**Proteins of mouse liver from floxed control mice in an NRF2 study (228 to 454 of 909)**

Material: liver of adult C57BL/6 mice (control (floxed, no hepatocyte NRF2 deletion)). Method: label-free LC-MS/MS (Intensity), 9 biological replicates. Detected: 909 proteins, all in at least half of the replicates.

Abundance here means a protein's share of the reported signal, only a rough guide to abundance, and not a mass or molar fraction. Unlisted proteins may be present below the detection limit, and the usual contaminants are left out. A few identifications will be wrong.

  Aadac Arylacetamide deacetylase; 770 ppm
  Tmt1b Thiol S-methyltransferase TMT1B; 770 ppm
  Sucla2 Succinate--CoA ligase [ADP-forming] subunit beta, mitochondrial; 760 ppm
  Phb2 Prohibitin-2; 750 ppm
  Pfn1 Profilin-1; 750 ppm
  Aifm1 Apoptosis-inducing factor 1, mitochondrial; 740 ppm
  Por NADPH--cytochrome P450 reductase; 740 ppm
  Ppib Peptidyl-prolyl cis-trans isomerase B; 740 ppm
  Apoa1 Apolipoprotein A-I; 740 ppm
  Abhd14b Putative protein-lysine deacylase ABHD14B; 720 ppm
  Prdx4 Peroxiredoxin-4; 720 ppm
  Cyp27a1 Sterol 26-hydroxylase, mitochondrial; 710 ppm
  Rps27a/Ubb/Ubc Ubiquitin-ribosomal protein eS31 fusion protein; 700 ppm
  Phb1 Prohibitin 1; 690 ppm
  Rplp0 Large ribosomal subunit protein uL10; 690 ppm
  Atp5f1d ATP synthase F(1) complex subunit delta, mitochondrial; 690 ppm, detected in 7 of 9
  Grhpr Glyoxylate reductase/hydroxypyruvate reductase; 690 ppm
  Cyp2c50 Cytochrome P450 2C50; 670 ppm
  Pnp Purine nucleoside phosphorylase; 660 ppm
  Ugt2a3 UDP-glucuronosyltransferase 2A3; 650 ppm
  Cpt2 Carnitine O-palmitoyltransferase 2, mitochondrial; 650 ppm
  Rpl30 Large ribosomal subunit protein eL30; 650 ppm
  Cs Citrate synthase, mitochondrial; 640 ppm
  Cyp3a11 Cytochrome P450 3A11; 640 ppm
  Gstt1 Glutathione S-transferase theta-1; 630 ppm, detected in 8 of 9
  Aldh1b1 Aldehyde dehydrogenase X, mitochondrial; 630 ppm
  Ak3 GTP:AMP phosphotransferase AK3, mitochondrial; 630 ppm
  Idh2 Isocitrate dehydrogenase [NADP], mitochondrial; 630 ppm, detected in 8 of 9
  Spr Sepiapterin reductase; 620 ppm
  Anxa6 Annexin A6; 610 ppm
  Ugdh UDP-glucose 6-dehydrogenase; 610 ppm
  Sult1a1 Sulfotransferase 1A1; 610 ppm, detected in 8 of 9
  Gdi2 Rab GDP dissociation inhibitor beta; 610 ppm
  Pecr Peroxisomal trans-2-enoyl-CoA reductase; 610 ppm
  Sdhb Succinate dehydrogenase [ubiquinone] iron-sulfur subunit, mitochondrial; 600 ppm, detected in 8 of 9
  Bphl Serine hydrolase BPHL; 600 ppm
  Vdac1 Non-selective voltage-gated ion channel VDAC1; 600 ppm
  Atp5pd ATP synthase peripheral stalk subunit d, mitochondrial; 590 ppm, detected in 8 of 9
  Cyp2a12 Cytochrome P450 2A12; 590 ppm, detected in 8 of 9
  Sod2 Superoxide dismutase [Mn], mitochondrial; 580 ppm
  Mtarc2 Mitochondrial amidoxime reducing component 2; 580 ppm, detected in 8 of 9
  Pbld2 Phenazine biosynthesis-like domain-containing protein 2; 580 ppm
  Cbr1 Carbonyl reductase [NADPH] 1; 580 ppm
  Pdia6 Protein disulfide-isomerase A6; 570 ppm
  Rps8 Small ribosomal subunit protein eS8; 570 ppm
  Agxt Alanine--glyoxylate aminotransferase; 570 ppm
  Atp5mf ATP synthase F(0) complex subunit f, mitochondrial; 570 ppm
  Hmgcl Hydroxymethylglutaryl-CoA lyase, mitochondrial; 560 ppm
  Cycs Cytochrome c, somatic; 550 ppm
  Cyc1 Cytochrome c1, heme protein, mitochondrial; 550 ppm
  Tufm Elongation factor Tu, mitochondrial; 540 ppm
  Gulo L-gulonolactone oxidase; 540 ppm, detected in 8 of 9
  Msra Mitochondrial peptide methionine sulfoxide reductase; 540 ppm
  Acsl5 Long-chain-fatty-acid--CoA ligase 5; 540 ppm, detected in 8 of 9
  Aox3 Aldehyde oxidase 3; 540 ppm, detected in 6 of 9
  Rpl4 Large ribosomal subunit protein uL4; 530 ppm
  Slc27a5 Long-chain fatty acid transport protein 5; 530 ppm
  Hibadh 3-hydroxyisobutyrate dehydrogenase, mitochondrial; 530 ppm
  Q91V76 Ester hydrolase C11orf54 homolog; 530 ppm
  Dld Dihydrolipoyl dehydrogenase, mitochondrial; 520 ppm
  Snd1 Staphylococcal nuclease domain-containing protein 1; 520 ppm
  Prdx3 Thioredoxin-dependent peroxide reductase, mitochondrial; 520 ppm, detected in 8 of 9
  Pdia4 Protein disulfide-isomerase A4; 520 ppm
  Aldh1a7 Aldehyde dehydrogenase, cytosolic 1; 520 ppm
  Acox2 Peroxisomal acyl-coenzyme A oxidase 2; 510 ppm, detected in 8 of 9
  Cryz Quinone oxidoreductase; 500 ppm
  Ndufs1 NADH-ubiquinone oxidoreductase 75 kDa subunit, mitochondrial; 500 ppm
  Nit2 Omega-amidase NIT2; 480 ppm
  Qprt Nicotinate-nucleotide pyrophosphorylase [carboxylating]; 480 ppm
  Hnrnpk Heterogeneous nuclear ribonucleoprotein K; 470 ppm
  Gstm2 Glutathione S-transferase Mu 2; 470 ppm, detected in 8 of 9
  Uqcrfs1 Cytochrome b-c1 complex subunit Rieske, mitochondrial; 470 ppm
  Alad Delta-aminolevulinic acid dehydratase; 470 ppm
  Ces2e Pyrethroid hydrolase Ces2e; 460 ppm, detected in 8 of 9
  Park7 Parkinson disease protein 7 homolog; 460 ppm
  Csad Cysteine sulfinic acid decarboxylase; 460 ppm
  Dlst Dihydrolipoyllysine-residue succinyltransferase component of 2-oxoglutarate dehydrogenase complex, mitochondrial; 450 ppm
  Akr7a2 Aflatoxin B1 aldehyde reductase member 2; 440 ppm, detected in 8 of 9
  Rpn2 Dolichyl-diphosphooligosaccharide--protein glycosyltransferase subunit 2; 430 ppm
  Ttc36 Tetratricopeptide repeat protein 36; 430 ppm
  Pdhb Pyruvate dehydrogenase E1 component subunit beta, mitochondrial; 430 ppm
  Ivd Isovaleryl-CoA dehydrogenase, mitochondrial; 430 ppm, detected in 8 of 9
  Fmo1 Flavin-containing monooxygenase 1; 430 ppm, detected in 8 of 9
  Ctsb Cathepsin B; 420 ppm, detected in 8 of 9
  Eef1d Elongation factor 1-delta; 420 ppm
  Akr1c13 Aldo-keto reductase family 1 member C13; 400 ppm, detected in 8 of 9
  Dhrs1 Dehydrogenase/reductase SDR family member 1; 400 ppm, detected in 8 of 9
  Pipox Peroxisomal sarcosine oxidase; 400 ppm, detected in 8 of 9
  Ces3b Carboxylesterase 3B; 400 ppm, detected in 7 of 9
  Shmt2 Serine hydroxymethyltransferase, mitochondrial; 390 ppm
  Rps2 Small ribosomal subunit protein uS5; 390 ppm, detected in 7 of 9
  Rpl13 Large ribosomal subunit protein eL13; 390 ppm
  Mpst 3-mercaptopyruvate sulfurtransferase; 390 ppm
  Urah 5-hydroxyisourate hydrolase; 390 ppm, detected in 7 of 9
  Reep6 Receptor expression-enhancing protein 6; 390 ppm
  Rps3a Small ribosomal subunit protein eS1; 390 ppm
  Prdx2 Peroxiredoxin-2; 380 ppm, detected in 8 of 9
  Cyb5b Cytochrome b5 type B; 380 ppm
  Agmat Guanidino acid hydrolase, mitochondrial; 380 ppm
  Timm13 Mitochondrial import inner membrane translocase subunit Tim13; 380 ppm, detected in 7 of 9
  Cisd1 CDGSH iron-sulfur domain-containing protein 1; 380 ppm, detected in 8 of 9
  Pccb Propionyl-CoA carboxylase beta chain, mitochondrial; 380 ppm
  Cox6c Cytochrome c oxidase subunit 6C; 380 ppm, detected in 6 of 9
  Gm4952 Glycine N-acyltransferase-like protein; 380 ppm
  Pcbd1 Pterin-4-alpha-carbinolamine dehydratase; 360 ppm
  Cfl1 Cofilin-1; 360 ppm, detected in 8 of 9
  Cyp2d9 Cytochrome P450 2D9; 360 ppm, detected in 6 of 9
  Tubb2a/Tubb2b Tubulin beta-2A chain; 360 ppm
  Gbe1 1,4-alpha-glucan-branching enzyme; 360 ppm
  Rpl31 Large ribosomal subunit protein eL31; 360 ppm
  Pck1 Phosphoenolpyruvate carboxykinase, cytosolic [GTP]; 360 ppm, detected in 7 of 9
  Cox7a2 Cytochrome c oxidase subunit 7A2, mitochondrial; 350 ppm, detected in 8 of 9
  Atp5pf ATP synthase peripheral stalk subunit F6, mitochondrial; 350 ppm
  Rpl15 Large ribosomal subunit protein eL15; 350 ppm, detected in 7 of 9
  Sult1d1 Sulfotransferase 1 family member D1; 350 ppm, detected in 8 of 9
  Dbt Lipoamide acyltransferase component of branched-chain alpha-keto acid dehydrogenase complex, mitochondrial; 350 ppm, detected in 8 of 9
  Rpn1 Dolichyl-diphosphooligosaccharide--protein glycosyltransferase subunit 1; 350 ppm
  Rps6 Small ribosomal subunit protein eS6; 350 ppm, detected in 8 of 9
  Mccc1 Methylcrotonoyl-CoA carboxylase subunit alpha, mitochondrial; 350 ppm, detected in 8 of 9
  Rpl12 Large ribosomal subunit protein uL11; 340 ppm, detected in 7 of 9
  Pon1 Serum paraoxonase/arylesterase 1; 340 ppm
  Iqgap2 Ras GTPase-activating-like protein IQGAP2; 340 ppm
  Pzp Pregnancy zone protein; 340 ppm, detected in 8 of 9
  Dars1 Aspartate--tRNA ligase, cytoplasmic; 340 ppm
  Eef1g Elongation factor 1-gamma; 340 ppm
  Mtarc1 Mitochondrial amidoxime-reducing component 1; 330 ppm, detected in 8 of 9
  Pcbp1 Poly(rC)-binding protein 1; 330 ppm
  Uqcr10 Cytochrome b-c1 complex subunit 9; 330 ppm
  Hdlbp Vigilin; 330 ppm, detected in 8 of 9
  Baat Bile acid-CoA:amino acid N-acyltransferase; 320 ppm, detected in 8 of 9
  Ywhag 14-3-3 protein gamma; 320 ppm
  C3 Complement C3; 320 ppm
  Hsd11b1 11-beta-hydroxysteroid dehydrogenase 1; 320 ppm, detected in 8 of 9
  Hint1 Adenosine 5'-monophosphoramidase HINT1; 310 ppm
  Rpl22 Large ribosomal subunit protein eL22; 310 ppm, detected in 8 of 9
  Hint2 Adenosine 5'-monophosphoramidase HINT2; 310 ppm
  Mug1 Murinoglobulin-1; 310 ppm, detected in 7 of 9
  Rpl11 Large ribosomal subunit protein uL5; 310 ppm
  Acaa1a 3-ketoacyl-CoA thiolase A, peroxisomal; 310 ppm, detected in 8 of 9
  Rps4x Small ribosomal subunit protein eS4; 310 ppm
  Tgm2 Protein-glutamine gamma-glutamyltransferase 2; 310 ppm
  Calm3/Calm2/Calm1/… Calmodulin-3; 310 ppm
  Rps28 Small ribosomal subunit protein eS28; 310 ppm
  Tuba4a Tubulin alpha-4A chain; 310 ppm
  Rps19 Small ribosomal subunit protein eS19; 310 ppm, detected in 7 of 9
  Rpl3 Large ribosomal subunit protein uL3; 300 ppm
  Rps15a Small ribosomal subunit protein uS8; 300 ppm, detected in 8 of 9
  Rdx Radixin; 300 ppm
  Hagh Hydroxyacylglutathione hydrolase, mitochondrial; 300 ppm, detected in 7 of 9
  Rrbp1 Ribosome-binding protein 1; 300 ppm, detected in 8 of 9
  Atox1 Copper transport protein ATOX1; 300 ppm
  Atp1a1/Atp1a2 Sodium/potassium-transporting ATPase subunit alpha-1; 300 ppm
  Cbs Cystathionine beta-synthase; 300 ppm, detected in 8 of 9
  Dhrs4 Dehydrogenase/reductase SDR family member 4; 300 ppm, detected in 8 of 9
  Gckr Glucokinase regulatory protein; 290 ppm
  Rpl18 Large ribosomal subunit protein eL18; 290 ppm
  Eif5a/Eif5a2 Eukaryotic translation initiation factor 5A-1; 280 ppm, detected in 8 of 9
  Mpc2 Mitochondrial pyruvate carrier 2; 280 ppm, detected in 8 of 9
  Pcca Propionyl-CoA carboxylase alpha chain, mitochondrial; 280 ppm, detected in 8 of 9
  Ndufa4 Cytochrome c oxidase subunit NDUFA4; 280 ppm, detected in 7 of 9
  Slc25a1 Tricarboxylate transport protein, mitochondrial; 280 ppm, detected in 8 of 9
  Rpl7a Large ribosomal subunit protein eL8; 280 ppm, detected in 8 of 9
  Atp5me ATP synthase F(0) complex subunit e, mitochondrial; 280 ppm, detected in 8 of 9
  Aspdh Aspartate dehydrogenase domain-containing protein; 280 ppm, detected in 7 of 9
  Stard10 START domain-containing protein 10; 270 ppm, detected in 8 of 9
  Rpl10/Rpl10l Large ribosomal subunit protein uL16; 270 ppm, detected in 7 of 9
  Rps18 Small ribosomal subunit protein uS13; 270 ppm, detected in 7 of 9
  Decr2 Peroxisomal 2,4-dienoyl-CoA reductase [(3E)-enoyl-CoA-producing]; 270 ppm, detected in 7 of 9
  Cct8 T-complex protein 1 subunit theta; 260 ppm
  Hnrnpa3 Heterogeneous nuclear ribonucleoprotein A3; 260 ppm, detected in 8 of 9
  Eci2 Enoyl-CoA delta isomerase 2; 260 ppm
  Rps9 Small ribosomal subunit protein uS4; 260 ppm, detected in 8 of 9
  Ttr Transthyretin; 260 ppm
  Chdh Choline dehydrogenase, mitochondrial; 260 ppm
  Dcxr L-xylulose reductase; 260 ppm, detected in 7 of 9
  Mtatp8 ATP synthase F(0) complex subunit 8; 260 ppm, detected in 7 of 9
  Ugt3a2 UDP-glucuronosyltransferase 3A2; 260 ppm, detected in 7 of 9
  Hnrnpu Heterogeneous nuclear ribonucleoprotein U; 260 ppm
  H2az2/H2az1 Histone H2A.V; 260 ppm
  Ctsd Cathepsin D; 260 ppm
  Slc25a15 Mitochondrial ornithine transporter 1; 260 ppm, detected in 7 of 9
  Ttpa Alpha-tocopherol transfer protein; 250 ppm, detected in 8 of 9
  Cyp1a2 Cytochrome P450 1A2; 250 ppm, detected in 7 of 9
  Ran GTP-binding nuclear protein Ran; 250 ppm, detected in 7 of 9
  Cmpk1 UMP-CMP kinase; 250 ppm
  Cct3 T-complex protein 1 subunit gamma; 250 ppm
  Ttc38 Tetratricopeptide repeat protein 38; 250 ppm, detected in 8 of 9
  Sec14l4 SEC14-like protein 4; 240 ppm
  Psme1 Proteasome activator complex subunit 1; 240 ppm, detected in 8 of 9
  Echdc2 Enoyl-CoA hydratase domain-containing protein 2, mitochondrial; 240 ppm, detected in 8 of 9
  Ugt1a6 UDP-glucuronosyltransferase 1A6; 240 ppm, detected in 8 of 9
  Cct4 T-complex protein 1 subunit delta; 240 ppm
  Lgals9 Galectin-9; 240 ppm, detected in 7 of 9
  Pa2g4 Proliferation-associated protein 2G4; 240 ppm
  Ndufv1 NADH dehydrogenase [ubiquinone] flavoprotein 1, mitochondrial; 240 ppm, detected in 8 of 9
  Nudt7 Peroxisomal coenzyme A diphosphatase NUDT7; 240 ppm
  Bckdha 2-oxoisovalerate dehydrogenase subunit alpha, mitochondrial; 240 ppm
  Ddost Dolichyl-diphosphooligosaccharide--protein glycosyltransferase 48 kDa subunit; 240 ppm, detected in 8 of 9
  Suox Sulfite oxidase, mitochondrial; 240 ppm, detected in 7 of 9
  Rpl5 Large ribosomal subunit protein uL18; 240 ppm, detected in 7 of 9
  Gk Glycerol kinase; 240 ppm
  Dpyd Dihydropyrimidine dehydrogenase [NADP(+)]; 230 ppm, detected in 7 of 9
  Ebp 3-beta-hydroxysteroid-Delta(8),Delta(7)-isomerase; 230 ppm, detected in 7 of 9
  Ndufs3 NADH dehydrogenase [ubiquinone] iron-sulfur protein 3, mitochondrial; 230 ppm
  Prodh Proline dehydrogenase 1, mitochondrial; 230 ppm, detected in 8 of 9
  Hsd17b13 17-beta-hydroxysteroid dehydrogenase 13; 230 ppm, detected in 8 of 9
  Psmb1 Proteasome subunit beta type-1; 230 ppm
  Uba1 Ubiquitin-like modifier-activating enzyme 1; 230 ppm, detected in 7 of 9
  Gstm3 Glutathione S-transferase Mu 3; 230 ppm, detected in 7 of 9
  Immt MICOS complex subunit Mic60; 230 ppm, detected in 8 of 9
  Agxt2 Alanine--glyoxylate aminotransferase 2, mitochondrial; 230 ppm
  Sar1b Small COPII coat GTPase SAR1B; 230 ppm
  Hsd3b3/Hsd3b6/Hsd3b2 3 beta-hydroxysteroid dehydrogenase/Delta 5-->4-isomerase type 3; 230 ppm, detected in 7 of 9
  Psma5 Proteasome subunit alpha type-5; 230 ppm, detected in 8 of 9
  Lrrc59 Leucine-rich repeat-containing protein 59; 220 ppm
  Ogdh 2-oxoglutarate dehydrogenase complex component E1; 220 ppm, detected in 7 of 9
  Amdhd1 Probable imidazolonepropionase; 220 ppm, detected in 8 of 9
  Hibch 3-hydroxyisobutyryl-CoA hydrolase, mitochondrial; 220 ppm, detected in 8 of 9
  Rps16 Small ribosomal subunit protein uS9; 220 ppm
  Dhdh Trans-1,2-dihydrobenzene-1,2-diol dehydrogenase; 210 ppm
  Ndufs2 NADH dehydrogenase [ubiquinone] iron-sulfur protein 2, mitochondrial; 210 ppm, detected in 6 of 9
  Rpl23 Large ribosomal subunit protein uL14; 210 ppm, detected in 7 of 9
  Pgd 6-phosphogluconate dehydrogenase, decarboxylating; 210 ppm, detected in 8 of 9
  Vim Vimentin; 210 ppm
  Arhgdia Rho GDP-dissociation inhibitor 1; 210 ppm, detected in 8 of 9
  Slc25a10 Mitochondrial dicarboxylate carrier; 210 ppm, detected in 7 of 9
  Serpina1d Alpha-1-antitrypsin 1-4; 210 ppm